== Macaca mulatta Cytosol aminopeptidase (LAP3) [F6TQJ2] ==

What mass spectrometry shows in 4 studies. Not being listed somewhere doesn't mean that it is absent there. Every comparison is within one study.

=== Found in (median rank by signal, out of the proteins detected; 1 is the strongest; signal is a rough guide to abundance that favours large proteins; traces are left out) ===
  seminal plasma — no. 91 of 1600 (1 study)
  liver — no. 190 of 4900 (1 study)
  kidney — no. 210 of 5900 (1 study)
  skin of back — no. 230 of 5300 (1 study)
  thymus — no. 280 of 6800 (1 study)
  spleen — no. 270 of 6400 (1 study)
  duodenum — no. 270 of 5900 (1 study)
  cecum — no. 290 of 6500 (1 study)
  ileocecum — no. 340 of 5300 (1 study)
  stomach — no. 400 of 6600 (1 study)
  adrenal gland — no. 440 of 7100 (1 study)
  lung — no. 500 of 6200 (1 study)
  heart — no. 370 of 3300 (1 study)
  hypothalamus — no. 620 of 6100 (1 study)
  facial skin — no. 530 of 3400 (1 study)
  hippocampus — no. 710 of 5800 (1 study)
  fallopian tube — no. 760 of 6400 (1 study)
  pancreas — no. 750 of 5300 (1 study)
  aortic arch — no. 720 of 4800 (1 study)
  primary visual cortex — no. 390 of 1200 (1 study)
  supramarginal gyrus — no. 890 of 6200 (1 study)
  thyroid gland — no. 810 of 5000 (1 study)
  carotid artery — no. 780 of 4500 (1 study)
  pituitary gland — no. 1100 of 7200 (1 study)
  uterus — no. 930 of 4800 (1 study)
  entorhinal cortex — no. 500 of 1300 (1 study)
  frontal pole — no. 1200 of 6000 (1 study)
  superior temporal gyrus — no. 1200 of 6000 (1 study)
  femoral vein — no. 1000 of 3300 (1 study)
  dorsolateral prefrontal cortex — no. 600 of 1100 (1 study)
  ovary — no. 1200 of 4400 (1 study)
  femoral artery — no. 1400 of 3500 (1 study)
  skeletal muscle — no. 1300 of 2000 (1 study)

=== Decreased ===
  gestation day 135 vs day 85, in albumin-depleted amniotic fluid from pregnant rhesus macaques: 1.5-fold (n=7)